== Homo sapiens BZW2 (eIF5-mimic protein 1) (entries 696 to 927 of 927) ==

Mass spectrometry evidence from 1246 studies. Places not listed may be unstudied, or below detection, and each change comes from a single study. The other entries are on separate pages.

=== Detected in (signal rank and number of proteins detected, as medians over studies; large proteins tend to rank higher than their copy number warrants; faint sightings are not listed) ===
  NCI-H660 cells — #4300 of 9500 (1 study)
  Flp-In T-REx 293 cells — #4100 of 8300 (1 study)
  entorhinal cortex — #3100 of 4800 (1 study)
  substantia nigra — #3200 of 5200 (1 study)
  kidney cortex — #3600 of 6200 (1 study)
  high-grade glioma — #3100 of 4600 (1 study)
  hippocampus — #3300 of 5000 (2 studies)
  prefrontal cortex — #4300 of 8500 (1 study)
  cultured adipocytes — #3600 of 6000 (1 study)
  DKFZ-BT40 cells — #3700 of 5600 (1 study)
  jejunal enterocytes — #3900 of 6200 (1 study)
  DKFZ-BT66 cells — #3800 of 5700 (1 study)
  proximal tubular epithelial cells — #4100 of 6400 (1 study)
  thoracic aorta — #4500 of 6800 (1 study)
  tumor — #4400 of 6200 (1 study)

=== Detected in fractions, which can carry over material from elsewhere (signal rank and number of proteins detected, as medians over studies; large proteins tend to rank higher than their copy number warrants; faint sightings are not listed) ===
  HEK293T cells, REEP5-positive ER membrane vesicles — #160 of 3700 (1 study)
  K562 cells, NP-40-soluble fraction — #260 of 5400 (1 study)
  MOLM-13 cells, mitochondria — #170 of 2100 (1 study)
  Huh7 cells, cytoplasm — #340 of 5700 (1 study)
  BLaER1 cells, chromatin — #360 of 4800 (1 study)
  virions (Zaire ebolavirus with Homo sapiens) — #320 of 3300 (1 study)
  SHEP21N cells, membranes — #350 of 3200 (1 study)
  Capan-2 cells, culture medium — #160 of 560 (1 study)
  HEK293F cells, cytoplasm — #560 of 5700 (1 study)
  HD-MB03 cells, nucleus — #350 of 2200 (1 study)
  pancreatic cancer cell lines, culture medium — #510 of 4100 (1 study)
  MCF7 cells, cytosol — #230 of 810 (1 study)
  MCF7 cells, nucleus — #260 of 980 (1 study)
  JEG-3 cells, extracellular vesicles (Homo sapiens with Zika virus) — #340 of 1600 (1 study)
  MDA-MB-468 cells, culture medium — #420 of 2400 (1 study)
  MEG-01 cells, secretome — #430 of 2300 (1 study)
  DiFi cells, extracellular nanoparticles — #320 of 1300 (1 study)
  PNT2 cells, membranes — #500 of 3000 (1 study)
  PANC-1 cells, cell surface — #360 of 1400 (1 study)
  brain microvascular endothelial cells, extracellular vesicles — #500 of 2900 (1 study)
  JEG-3 cells, extracellular vesicles — #410 of 1600 (1 study)
  KM12L4a cells, culture medium — #550 of 2700 (1 study)
  HEK293T cells, microsomes — #840 of 6400 (1 study)
  Huh7 cells, culture medium — #400 of 1400 (1 study)
  HUVEC, culture medium — #600 of 3100 (1 study)
  lung cancer cell lines, culture medium — #700 of 4100 (1 study)
  HEK293 cells, soluble fraction — #730 of 4300 (1 study)
  MIA PaCa-2 cells, culture medium — #600 of 2600 (1 study)
  SK-BR-3 cells, membranes — #580 of 2500 (1 study)
  cancer-associated fibroblasts, culture medium — #770 of 4100 (1 study)
  Jurkat cells, extracellular vesicles — #770 of 4100 (2 studies, 580 to 960)
  HL-60 cells, nucleus — #520 of 1900 (1 study)
  IMR-90 cells, insoluble fraction — #1100 of 7300 (1 study)
  PANC-1 cells, culture medium — #670 of 2800 (1 study)
  AMO-1 cells, cell surface — #740 of 3400 (1 study)
  PANC-1 cells, extracellular vesicles — #640 of 2500 (1 study)
  fetal cortex cerebroids, insoluble extracellular matrix fraction — #640 of 2500 (1 study)
  colorectal cancer cell lines, culture medium — #820 of 4100 (1 study)
  glioblastoma cells, culture medium — #620 of 2300 (1 study)
  T128 cells, cell surface — #680 of 2800 (1 study)
  BEAS-2B cells, nucleus — #780 of 3600 (1 study)
  U937 cells, culture medium — #600 of 2100 (1 study)
  KE-37 cells, centrosomes — #720 of 3000 (1 study)
  T47D cells, mitochondria — #600 of 2100 (1 study)
  KG-1a cells, SMA-resistant membranes — #680 of 2700 (1 study)
  HEK293F cells, sucrose cushion pellet — #600 of 2000 (1 study)
  MIA PaCa-2 cells, membranes — #650 of 2300 (1 study)
  iPSC-derived cardiac fibroblast matrix, decellularized extracellular matrix — #1000 of 5700 (1 study)
  BEAS-2B cells, cytoplasm — #840 of 3800 (1 study)
  MOLM-14 cells, extracellular vesicles — #730 of 2800 (1 study)
  metastatic melanoma tissue, extracellular vesicles — #1100 of 6000 (1 study)
  HEK293T cells, FUS droplets — #680 of 2400 (1 study)
  MDA-MB-231 cells, culture medium — #730 of 2700 (1 study)
  plasma cells, cell surface — #840 of 3500 (1 study)
  pancreatic cancer cell lines, nucleus — #780 of 2800 (1 study)
  hippocampus, RIPA buffer extract — #1000 of 4200 (1 study)
  retina, lysis buffer extract — #1100 of 4400 (1 study)
  fibroblasts, organelles (Homo sapiens with Murine respirovirus) — #1300 of 6700 (1 study)
  LS1034 cells, culture medium — #1200 of 5700 (1 study)
  fibroblasts, organelles — #1300 of 6700 (1 study)
  naive pluripotent stem cells, chromatin — #1300 of 5600 (1 study)
  colorectal cancer organoids, culture medium — #1100 of 3700 (1 study)
  MDA-MB-231 cells, cytosol — #1200 of 4200 (1 study)
  fibroblasts, cytosol (Homo sapiens with Murine respirovirus) — #1500 of 5900 (1 study)
  fibroblasts, cytosol — #1600 of 6100 (1 study)
  IMR-90 cells, soluble fraction — #1700 of 7100 (1 study)
  HEK293 cells, mitochondria — #1700 of 7000 (2 studies, 1500 to 2000)
  NGP cells, plasma membrane — #1600 of 5500 (1 study)
  foreskin fibroblasts, cytoplasm — #1600 of 5900 (1 study)
  SW480 cells, culture medium — #1500 of 5100 (1 study)

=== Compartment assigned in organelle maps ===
  nucleus (UniProt gives cytoplasm) — U2OS cells, Flp-In 293 cells, THP-1 cells

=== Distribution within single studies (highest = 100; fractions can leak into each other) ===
  RKO cells 100, HT-29 cells 59, induced pluripotent stem cells 36
  KG-1 cells 100, KG-1a cells 85, U-937 cells 75, ME-1 cells 74, down to SD-1 cells 17
  SK-MEL-3 cells 100, RPMI-7951 cells 98, G-361 cells 96, A375 cells 95, down to SK-MEL-1 cells 44
  MKN cells 100, NUGC cells 92, HFE cells 40
  SK-N-AS cells 100, CAL-33 cells 86, Jurkat cells 50, HEK293T cells 42
  Hep3B cells 100, HuH-6 cells 60, HuH-1 cells 57, PH5CH hepatocytes 53, down to PLC/PRF/5 cells 24
  NCI-H1975 cells 100, SK-MEL-2 cells 98, A431 cells 87, Jurkat cells 87, down to LPS141 cells 50
  Hep3B cells 100, PH5CH-LTm cells 66, Huh-6 cells 60, HuH-1 cells 57, down to PLC/PRF/5 cells 24
  GIN8 cells 100, GIN28 cells 99, GIN31 cells 73, astrocytes 41
  PANC-1 cells 100, PANC-1 and stellate cell co-culture 98
  PANC-1 cells 100, PANC-1 and stellate cell co-culture 94, pancreatic stellate cells 24
  ES-2 cells 100, KURAMOCHI cells 82, A2780 cells 76, NIH:OVCAR-3 cells 69, down to SK-OV-3 cells 28
  T47D cells mitochondria 100, MCF-12F cells mitochondria 22, MDA-MB-231 cells mitochondria 14
  BT-549 cells 100, MCF10A cells 49, MDA-MB-231 cells 35
  fractions of HEK293T cells: REEP5-positive ER membrane vesicles 100, whole 16, microsomes 14
  fractions of MDA-MB-231 cells: large extracellular vesicles 100, blebbisomes 36, small extracellular vesicles 32, motile vesicles 27

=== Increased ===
  human 22Rv1 prostate cancer cells; PeS-9 (4 µM, 48 h) vs DMSO vehicle: 1.8-fold (n=3)
  adrenal gland tissue from children; adrenocortical tumour vs normal adrenal tissue: 1.5-fold (n=32)
  primary B cells isolated from human peripheral blood and cultured; EBV infection (2 days) vs uninfected: 2.1-fold (n=3)
  primary B cells isolated from human peripheral blood and cultured; EBV infection (4 days) vs uninfected: 2.1-fold (n=3)
  surgically resected breast tissue from patients with triple-negative breast cancer; triple-negative breast tumor vs matched adjacent non-tumor tissue: 3.1-fold (n=9)
  human BT-549 breast cancer cells vs human MCF-10A breast epithelial cells; BT-549 triple-negative breast cancer cells vs non-tumorigenic MCF-10A cells: 2-fold (n=9)
  human Calu-3 cells; SARS-CoV-2 infection (24 h) vs mock: 1.7-fold (n=3)
  human cerebral organoids derived from stem cells; day 70 vs day 0 of differentiation: 1.4-fold (n=4)
  primary chronic lymphocytic leukemia B cells from peripheral blood of patients, cultured ex vivo; 96 h after BCR stimulation vs before stimulation: 2.4-fold (n=6)
  colon tissue from colorectal cancer patients; colorectal cancer tumor vs adjacent normal tissue: 1.8-fold (n=45)
  colorectal adenocarcinoma tissue of colorectal cancer patients vs colonic mucosa of colorectal cancer patients; colorectal adenocarcinoma vs matched benign colonic mucosa: 2-fold (n=15)
  embryoid bodies differentiated from human HS980 embryonic stem cells vs human HS980 embryonic stem cells; embryoid body differentiation vs undifferentiated stem cells: 1.5-fold (n=3)
  laser-microdissected epithelial cells from human fallopian tube lesions and high-grade serous carcinoma; STIL vs FOXJ1-negative epithelium: 1.7-fold (n=8)
  patient-derived GNS166 glioma stem cells cultured as adherent neural stem cell cultures; 5 µM FRB44 vs untreated: 1.6-fold (n=4)
  patient-derived GNS166 glioma stem cells cultured as adherent neural stem cell cultures; 5 µM FRB56 vs untreated: 1.6-fold (n=4)
  human HEK293T cells; MG132 vs DMSO in cysteine-free medium: 1.9-fold (n=4)
  3D spheroids of primary human hepatocytes; serum-free substitute vs fetal bovine serum at seeding, 1 week culture: 1.6-fold (n=4)
  3D spheroids of primary human hepatocytes; serum-free substitute vs fetal bovine serum at seeding, 2 weeks culture: 2.1-fold (n=4)
  human iPSC-derived NGN2-induced glial-free excitatory neurons (igNeurons) differentiated from iPSCs; 9 days of differentiation vs undifferentiated iPSCs: 1.7-fold (n=3)
  liver tissue from patients with hepatocellular carcinoma; hepatocellular carcinoma tumor vs adjacent non-tumor tissue: 2.4-fold (n=124)
  lung tissue of non-small cell lung cancer patients; lung tumor vs normal tumor-adjacent tissue: 1.8-fold (n=25)
  human MCF7 breast cancer cells; long-term estrogen-deprived (LTED) vs parental, both serum-starved and unstimulated: 2.6-fold (n=3)
  human MCF7 breast cancer cells; long-term estrogen-deprived (LTED) cells in their own estrogen-free medium vs parental cells in normal medium: 2.3-fold (n=3)
  human MCF7 breast cancer cells; long-term estrogen deprivation vs parental regular medium: 2.3-fold (n=3)
  primary human myotubes differentiated in culture from skeletal muscle myoblasts in serum-free medium; IGF1 supplementation vs none, day 5 of differentiation: 1.5-fold (n=4)
  primary human myotubes differentiated in culture from skeletal muscle myoblasts in serum-free medium; IGF1 supplementation vs none, day 10 of differentiation: 1.5-fold (n=4)
  pancreatic cells differentiated in vitro from human embryonic stem cell line HUES8; day 59 duct-like organoids vs day 13 pancreatic progenitors: 1.3-fold (n=3)
  human RD embryonal rhabdomyosarcoma cells; STAU1 knockdown vs control: 1.7-fold (n=3)
  human induced pluripotent stem cell-derived retinal pigment epithelium monolayers; 48 h after enzymatic dissociation vs undissociated monolayer: 1.3-fold (n=3)
  human RPE1 cells arrested in G1 with palbociclib; palbociclib alone (enlarged) vs palbociclib plus Torin1 for 6 days: 1.3-fold (n=3)
  in vitro stimulated primary human T cells; chronic vs acute stimulation at day 6: 1.7-fold (n=3)
  in vitro stimulated primary human T cells; chronic vs acute stimulation at day 8: 1.8-fold (n=3)
  chromatin fraction of human U2OS cells; H2O2 (60 min) vs untreated: 1.8-fold (n=4)
  human UM-Chor1 chordoma cells expressing Cas9; TBXT-inhibiting DARPin D4 vs control DARPin E3_5, both with non-targeting sgRNA: 1.6-fold (n=3)

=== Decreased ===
  human ASC/TERT1 adipose-derived mesenchymal stem cells carrying an empty vector; osteogenic induction for 14 days vs growth medium (day 0), mock control cells: 2.1-fold (n=3)
  human ASC/TERT1 adipose-derived mesenchymal stem cells carrying a control shRNA vector; osteogenic induction for 14 days vs growth medium (day 0), control shRNA cells: 1.5-fold (n=3)
  primary B cells isolated from human peripheral blood and cultured; EBV infection (14 days) vs uninfected: 1.6-fold (n=3)
  primary B cells isolated from human peripheral blood and cultured; EBV infection (28 days) vs uninfected: 2.3-fold (n=3)
  chronically stimulated human primary CD8+ T cells expanded in culture; TWS119 (7 µmol/L) vs DMSO: 1.6-fold (n=3)
  secreted proteins in conditioned medium of cultured human cells; STM METTL3 inhibitor vs DMSO: 1.4-fold (n=4)
  cultured human cells; STM METTL3 inhibitor vs DMSO: 1.3-fold (n=4)
  human neocortex-derived neuroepithelial stem cell cultures; 120 days of differentiation vs undifferentiated stem cells: 1.6-fold (n=2)
  human GSC456 glioblastoma stem cells; YRDC knockdown vs control knockdown, both in high threonine medium: 1.4-fold (n=4)
  crude chromatin fraction of human HEK293 cells; heat shock followed by recovery vs control: 1.5-fold (n=3)
  human HEK293T cells; chronic heat stress 39 °C for 1 day vs 37 °C, wild type: 1.6-fold (n=3)
  human HEK293T cells; chronic heat stress 39 °C for 4 days vs 37 °C, Hsp90α knockout: 1.6-fold (n=3)
  human induced pluripotent stem cells undergoing hepatogenic differentiation; day 12 of hepatogenic differentiation vs day 0 undifferentiated: 2.7-fold (n=4)
  human induced pluripotent stem cells undergoing hepatogenic differentiation; day 20 of HC3X differentiation vs day 0 undifferentiated: 5.3-fold (n=4)
  human HFFF-TERT fibroblasts; MG132 (from 2 h after infection) vs no MG132, in vaccinia virus infection at 12 h: 1.3-fold (n=3)
  human HT29 colorectal cancer cells; PHD2 and GSTP1 double knockout vs control: 1.7-fold (n=3)
  human imBMEP-A immortalized bone marrow erythroid progenitor cells; day 7 vs day 0 of differentiation: 2.9-fold (n=8)
  human KOLF2.1J iPSCs differentiated into neurons in culture; day 7 of neuronal differentiation vs undifferentiated iPSCs: 3.4-fold (n=5)
  human KOLF2.1J iPSCs differentiated into neurons in culture; day 21 of neuronal differentiation vs undifferentiated iPSCs: 1.6-fold (n=5)
  human KOLF2.1J iPSCs differentiated into neurons in culture; day 28 of neuronal differentiation vs undifferentiated iPSCs: 2.6-fold (n=5)
  human NGN3-inducible iPSC-derived neurons (NGN3m line) differentiated in culture; day 5 vs day 0 of doxycycline-induced NGN3 differentiation: 2.4-fold (n=3)
  human NGN3-inducible iPSC-derived neurons (NGN3m line) differentiated in culture; day 5 vs day 3 of doxycycline-induced NGN3 differentiation: 3.1-fold (n=3)
  human Ff-I01 iPSCs differentiated into hepatocyte-like cells in 2D culture; day 7 of differentiation vs day 0 iPSCs: 2.9-fold (n=3)
  human Ff-I01 iPSCs differentiated into hepatocyte-like cells in 2D culture; day 9 of differentiation vs day 0 iPSCs: 2.1-fold (n=3)
  human Ff-I01 iPSCs differentiated into hepatocyte-like cells in 2D culture; day 11 of differentiation vs day 0 iPSCs: 2.3-fold (n=3)
  human Ff-I01 iPSCs differentiated into hepatocyte-like cells in 2D culture; day 13 of differentiation vs day 0 iPSCs: 3-fold (n=3); this study has 2 more such comparisons
  human jejunal enteroids derived from adult stem cells; apical-out suspension culture vs Matrigel culture, both in differentiation medium for 6 days: 2.5-fold (n=4)
  human LNCaP cells grown in charcoal-stripped serum medium; 10 nM R1881 vs ethanol vehicle: 1.8-fold (n=3)
  human MCF10A cells; TGF-β1 (10 days) vs untreated: 1.3-fold (n=2)
  human MCF7 breast cancer cells; tamoxifen-resistant (TAMR) vs parental, both serum-starved and unstimulated: 1.7-fold (n=3)
  human MCF7 breast cancer cells; tamoxifen-resistant (TAMR) cells with 4-hydroxytamoxifen vs parental cells in normal medium: 2-fold (n=3)
  human MDA-MB-231 breast cancer cells; palbociclib (7 days) vs DMSO, in serum-containing medium: 1.5-fold (n=2)
  Mel-167 circulating melanoma tumor cell line with doxycycline-inducible CTTN shRNA; doxycycline-induced CTTN knockdown vs uninduced: 2.2-fold (n=3)
  hSYN1::dTomato-positive cells FACS-sorted from telencephalic organoids grown from human H9 dual reporter stem cells; day 120 vs day 40 in hSYN1::dTomato+ neurons: 1.5-fold (n=3)
  human PaTu-8902 pancreatic cancer cells; 500 nM brequinar (7 days) vs DMSO: 1.8-fold (n=3)
  human PaTu-8902 pancreatic cancer cells; 5 uM brequinar (7 days) vs DMSO: 2.3-fold (n=3)
  human SH-SY5Y neuroblastoma cells; differentiated vs undifferentiated, wild type: 2.9-fold (n=3)
  human SH-SY5Y neuroblastoma cells; retinoic acid in 10% FBS for 6 days vs undifferentiated: 2-fold (n=3)
  human SH-SY5Y neuroblastoma cells; retinoic acid then retinoic acid plus TPA in 10% FBS for 6 days vs undifferentiated: 1.6-fold (n=3)
  human SH-SY5Y neuroblastoma cells; retinoic acid in 3% FBS for 6 days vs undifferentiated: 1.8-fold (n=3)
  full-thickness skin biopsies from leg wounds of healthy older adults; 2 days after wounding vs 1 day after wounding: 1.3-fold (n=14)
  patient-derived SU-DIPGXIII diffuse midline glioma cells; FB23-2 (8 µM, 24 h) vs DMSO: 1.8-fold (n=3)
  human SW620 colorectal cancer cells; oxaliplatin vs untreated, both with scramble siRNA: quantified only in siScramble (n=3)
  human SW620 colorectal adenocarcinoma cells vs human SW480 colorectal adenocarcinoma cells; SW620 vs SW480 cells: 1.6-fold (n=3)
  PMA-differentiated human THP-1 macrophages vs human THP-1 cells; PMA-differentiated M0 macrophages vs undifferentiated THP-1 monocytes: 1.9-fold (n=3)
  human naive pluripotent stem cells differentiated in 2D culture toward trophectoderm; 2% DMSO vs N2B27 medium without DMSO: 1.6-fold
  human WaGa Merkel cell carcinoma cells; TA shRNA knockdown vs wild type (10 days): 1.5-fold (n=3)
  human WERI-RB1 retinoblastoma cells; etoposide-resistant WERI-ETOR vs parental WERI-RB1: 1.7-fold (n=5)

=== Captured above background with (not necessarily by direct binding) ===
  affinity purifications from human cells expressing SARS-CoV-2 Nsp1; Nsp1 pull-down vs control pull-down: quantified only in Nsp1 (n=3)
  streptavidin pull-downs of biotinylated proteins from cultured human epithelial cells expressing BioID2 constructs; BioID2-CRBN pull-down vs control: 3.7-fold (n=5)
  anti-HA pull-downs from human foreskin fibroblasts infected with Toxoplasma gondii; GRA35-HA pull-down vs untagged control pull-down: 2-fold (n=4)
  Sec61b pull-downs from human HEK293 cells; wild-type Sec61b pull-down vs control pull-down: 6.2-fold (n=2)
  Sec61b pull-downs from human HEK293 cells; wild-type Sec61b pull-down with ER stress-inducing drug vs control pull-down: 6.5-fold (n=2)
  anti-AGT immunoprecipitates from human HEK293 cells; AGT-Mi-expressing cells vs untransfected cells, anti-AGT pull-down: 2.8-fold (n=3)
  anti-GFP pull-downs from whole cell lysates of human HEK293 cells; STIM1-GFP pull-down vs GFP alone: 6.3-fold (n=3)
  StrepTactin pull-downs from doxycycline-induced human HEK 293 cells overexpressing a Strep-HA-tagged bait; SLC4A2 pull-down vs GFP alone: quantified only in SLC4A2 (n=2)
  acyl-biotin exchange streptavidin pull-downs from human HEK293 cells; hydroxylamine-treated (S-palmitoylated protein enrichment) vs no hydroxylamine control: 7.4-fold (n=4)
  anti-FLAG pull-downs from human HEK293T cells; FLAG-h5MP1 wild-type pull-down vs control purification: 1100-fold (n=2)
  streptavidin pull-downs with biotinylated monobodies from human K562 cell lysate; D-DAM21 pull-down vs L-DAM21 pull-down: quantified only in D-DAM21 (n=3)
  anti-GFP pull-downs from human MCF-7 cells overexpressing GFP-tagged proteins vs anti-GFP pull-downs from human MCF-7 cells overexpressing GFP; GFP-TSPN6 pull-down vs GFP alone: 16-fold (n=4)
  RIME pull-downs from human MCF-7 cells; TRIM24 pull-down vs IgG: quantified only in MCF-7 TRIM24 (n=4)
  anti-FLAG pull-downs from human MDA-MB-231 cells; Flag-UBL3 pull-down vs Flag empty vector: 12-fold (n=3)
  anti-FLAG pull-downs from human MDA-MB-231 cells; Flag-UBL3 pull-down vs Flag-UBL3 C113/114A mutant pull-down: 20-fold (n=3)
  anti-V5 pull-downs from human OVCAR5 ovarian cancer cells; V5-CT45 pull-down vs V5 alone: quantified only in OVCAR5 V5-CT45 (n=3)

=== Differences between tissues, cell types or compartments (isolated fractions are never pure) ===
  washed milk fat globules from human breast milk; milk fat globule membrane fraction vs intact milk fat globules: 3.4-fold lower (n=12)
  Homo sapiens CD4+ T cells; nucleus vs cytosol, resting cells: 3.2-fold lower (n=3)
  Homo sapiens CD4+ T cells; membrane/organelle fraction vs cytosol, resting cells: 2.6-fold lower (n=3)
  microdissected layers of human developing neocortex; cortical plate vs ventricular zone: 3.3-fold higher (n=4, technical repeats)
  Homo sapiens cultured cells; nucleus vs cytoplasm in mock-infected cells: 11-fold lower (n=4)
  laser-microdissected epithelial cells from human fallopian tube lesions and high-grade serous carcinoma; FOXJ1-positive vs FOXJ1-negative epithelium: 1.7-fold lower (n=25)
  Homo sapiens; fibroblasts vs embryonic stem cells: 2.4-fold lower (n=3)
  Homo sapiens foreskin fibroblasts; nuclear vs cytoplasmic fraction, mock-infected: 5.2-fold lower (n=3)
  Homo sapiens HEK293F cells; nuclear fraction vs cytoplasmic fraction: 5.2-fold lower (n=4)
  Homo sapiens; HepG2 cells vs PH5CH hepatocytes: 2-fold lower (n=3)
  Homo sapiens; HLE cells vs PH5CH hepatocytes: 1.8-fold lower (n=3)
  Homo sapiens; HT-29 cells vs iPSCs: 1.6-fold higher (n=3)
  Homo sapiens; KURAMOCHI vs CAOV3 cells: 2.6-fold higher (n=6)
  Homo sapiens; liver sinusoidal endothelial cells vs hepatocytes: 4.2-fold higher (n=3)
  human neural stem cells; nucleus vs whole cell input: 2-fold lower (n=4)
  human neural stem cells; nucleus vs cytosol: 2.1-fold lower (n=4)
  Homo sapiens; hSYN1::dTomato+ neurons vs SOX2::EGFP+ progenitors at day 40: 1.5-fold higher (n=3)
  Homo sapiens; hSYN1::dTomato+ neurons vs SOX2::EGFP+ progenitors at day 60: 1.8-fold higher (n=3)
  Homo sapiens; hSYN1::dTomato+ neurons vs SOX2::EGFP+ progenitors at day 90: 1.8-fold higher (n=3)
  Homo sapiens; hSYN1::dTomato+ neurons vs SOX2::EGFP+ progenitors at day 120: 1.6-fold higher (n=3)
  Homo sapiens; islets vs exocrine tissue, non-pregnant: 2.1-fold lower (n=6)
  Homo sapiens; stroma vs tumor epithelium: 1.9-fold lower (n=15)
  Homo sapiens; PC3 vs 22RV1 cells, both vehicle controls in full medium: 2.1-fold higher (n=2)
  Homo sapiens; RKO cells vs iPSCs: 2.8-fold higher (n=3)
  Homo sapiens trophectoderm stem cells; extruded nanovesicles vs whole cell lysate: 2.8-fold lower (n=5)
  Homo sapiens; type 2 vs type 1 fibres, before training: 1.6-fold lower (n=4)

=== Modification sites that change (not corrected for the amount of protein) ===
  K117 acetylation (Q9Y6E2): human HAP1 cells; HDAC3 knockout with catalytically inactive HDAC3 vs wild type: 1.5-fold lower (n=3)
  K192 acetylation (Q9Y6E2): human HAP1 cells; HDAC3 knockout with catalytically inactive HDAC3 vs wild type: 1.5-fold lower (n=3)
  K389 acetylation (Q9Y6E2): human HAP1 cells; MS-275 (3 µM, 24 h) vs untreated: 1.4-fold higher (n=3)
  S412 phosphorylation (Q9Y6E2): washed blood platelets from healthy adult volunteers; CRP-XL (10 µg/ml, 5 min) vs resting: 1.4-fold lower (n=5)
  S412 and/or S414 phosphorylation (Q9Y6E2): differentiated human SGBS adipocytes at day 12; 2 µM rosiglitazone vs solvent control: 4.5-fold higher (n=4)
  S414 phosphorylation (Q9Y6E2): human PANC-1 pancreatic carcinoma cells; vvDD-IL2 vaccinia virus infection vs mock: 1.4-fold lower (n=4)